## SAUSA300_2132 UPF0457 protein SAUSA300_2132, Staphylococcus aureus [Q2FEV9]

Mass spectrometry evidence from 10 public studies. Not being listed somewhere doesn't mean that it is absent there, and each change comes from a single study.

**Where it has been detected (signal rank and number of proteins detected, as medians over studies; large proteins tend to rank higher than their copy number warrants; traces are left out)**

* cultured cells; no. 150 of 1300 (8 studies, middle half 42 to 320)

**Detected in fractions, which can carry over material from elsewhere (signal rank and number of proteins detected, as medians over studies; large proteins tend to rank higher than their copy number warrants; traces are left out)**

* cultured cells, cell surface; no. 42 of 560 (1 study)

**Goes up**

* 6 h vs 3 h of growth — cells of Staphylococcus aureus USA300 LAC grown in TSB — 11× (n=4)
* 16 h vs 3 h of growth — cells of Staphylococcus aureus USA300 LAC grown in TSB — 14× (n=4)
* 6 h vs 3 h of growth — secreted proteins from Staphylococcus aureus USA300 LAC cultures grown in TSB — 2× (n=4)
* 16 h vs 3 h of growth — secreted proteins from Staphylococcus aureus USA300 LAC cultures grown in TSB — 11× (n=4)

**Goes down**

* 500 µM 2,2-dipyridyl (6 h) vs untreated — Staphylococcus aureus USA300 LAC wild-type cells grown in TSB — 2.4× (n=3)
* 6 µM L15 (5 h) vs DMSO — Staphylococcus aureus USA300 Lac (JE2) cells — 9.1× (n=4)
* cefazolin (16 µg/mL) vs untreated — Staphylococcus aureus USA300 JE2 cultures in BHI broth — 4.9× (n=3)
* growth on bovine serum vs growth on BHI — Staphylococcus aureus JE2 (MRSA) cultures grown on agar — 8.6× (n=5)
* growth in milk vs growth on BHI — Staphylococcus aureus JE2 (MRSA) cultures grown on agar — 12× (n=5)

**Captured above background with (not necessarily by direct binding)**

* PL11 probe enrichment vs DMSO — probe-labelled proteins enriched from live Staphylococcus aureus USA300 TnpdxS cells — 4.2× (n=3)